Candida albicans MRPL40 Mitochondrial 54S ribosomal protein YmL40

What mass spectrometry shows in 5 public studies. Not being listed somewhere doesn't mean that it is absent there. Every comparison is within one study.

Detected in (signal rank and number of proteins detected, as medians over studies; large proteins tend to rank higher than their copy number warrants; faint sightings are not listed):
- cultured cells | #890 of 3600 (3 studies, 790 to 900)
- bone marrow-derived macrophages (Mus musculus with Candida albicans) | #3600 of 9300 (1 study)

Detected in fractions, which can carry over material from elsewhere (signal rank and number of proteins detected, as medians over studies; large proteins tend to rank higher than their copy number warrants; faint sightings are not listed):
- cultured cells, mitochondria | #250 of 2000 (1 study)

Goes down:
- Lee medium vs YNB minimal medium [Candida albicans SC5314 cells]: 2.1-fold (n=4)